sufB, Iron-sulfur cluster assembly protein SufB in Escherichia coli

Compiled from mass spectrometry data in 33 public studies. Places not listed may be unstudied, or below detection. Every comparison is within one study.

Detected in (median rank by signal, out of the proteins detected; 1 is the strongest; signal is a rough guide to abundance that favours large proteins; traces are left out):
  cultured cells [no. 920 of 2000 (27 studies, middle half 790 to 1200)]
  cultured cells (Escherichia coli with Escherichia phage hildybeyeler) [no. 1200 of 2400 (1 study)]
  cultured cells (Escherichia coli with Escherichia virus T7) [no. 1400 of 2700 (1 study)]
  biofilm [no. 1200 of 2100 (2 studies, 910 to 1500)]

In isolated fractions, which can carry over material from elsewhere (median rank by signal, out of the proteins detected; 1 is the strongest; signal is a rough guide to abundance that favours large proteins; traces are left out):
  cultured cells, soluble high molecular weight fraction [no. 520 of 1800 (1 study)]

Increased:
  nanopillar surface NW-850-5 vs smooth titanium control surface [Escherichia coli K12 cells recovered from titanium discs after 24 h]: 2× (n=3)
  fur deletion vs wild type, anaerobic growth [uropathogenic Escherichia coli CFT073 cells grown in MOPS glucose minimal medium]: 1.6× (n=3)
  fur ryhB double deletion vs wild type, anaerobic growth [uropathogenic Escherichia coli CFT073 cells grown in MOPS glucose minimal medium]: 2.7× (n=3)
  fur ryhB double deletion vs wild type, aerobic growth [uropathogenic Escherichia coli CFT073 cells grown in MOPS glucose minimal medium]: 6.7× (n=3)
  aerobic vs anaerobic growth, wild type [uropathogenic Escherichia coli CFT073 cells grown in MOPS glucose minimal medium]: 1.9× (n=3); this study has 3 more such comparisons
  early stationary phase vs exponential phase [Escherichia coli K-12 DH5α cells grown in M9LB medium]: 1.8× (n=3)
  2,2'-dipyridyl (iron chelation) vs no chelator, in tusA deletion [Escherichia coli BW25113 cells grown anaerobically in LB with nitrate]: 7.6× (n=3)

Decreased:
  editing-deficient IleRS vs wild-type IleRS, both with clpB deletion and valine added [Escherichia coli K-12 cells]: 2× (n=4)
  editing-deficient IleRS vs wild-type IleRS, both with clpB deletion and norvaline added [Escherichia coli K-12 cells]: 2.1× (n=4)
  valine added vs no addition, editing-deficient IleRS with clpB deletion [Escherichia coli K-12 cells]: 1.5× (n=4)
  norvaline added vs no addition, editing-deficient IleRS with clpB deletion [Escherichia coli K-12 cells]: 1.9× (n=4); this study has 2 more such comparisons
  exponential phase vs lag phase [Escherichia coli K-12 DH5α cells grown in M9LB medium]: 1.7× (n=3)
  hfq deletion vs wild type [Escherichia coli K-12 MG1655 cells grown in Gutnick minimal medium and nitrogen-starved for 24 h]: 1.4× (n=3)
  nitroxoline-resistant mutant M7 vs wild type [Escherichia coli ATCC 25922 grown to early stationary phase in Mueller-Hinton broth]: 2.3× (n=4)
  tusA deletion vs wild type [Escherichia coli BW25113 cells grown anaerobically in LB with nitrate]: 1.8× (n=3)
  mnmA deletion vs wild type [Escherichia coli BW25113 cells grown anaerobically in LB with nitrate]: 2× (n=3)
  evolved K4Me2 vs K4e parental strain, during mevalonate production [engineered formatotrophic Escherichia coli K4 strains carrying the mevalonate pathway plasmid]: 4.1× (n=4)
  K4M* strain vs K4e parental strain [engineered formatotrophic Escherichia coli K4 strains]: 4.6× (n=3)
  evolved K4Me1 vs K4e parental strain [engineered formatotrophic Escherichia coli K4 strains]: 3× (n=3)
  glucose plus casamino acids vs glucose only, wild type [Escherichia coli BW25113 cells grown in M9 minimal medium]: 1.7× (n=3)
  glucose plus casamino acids vs glucose only, argR deletion [Escherichia coli BW25113 cells grown in M9 minimal medium]: 1.7× (n=3)

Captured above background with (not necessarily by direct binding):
  Resc4 pull-down vs column without bait [soluble lysate of Escherichia coli on Ni-NTA columns]: quantified only in Resc4 bait (n=2)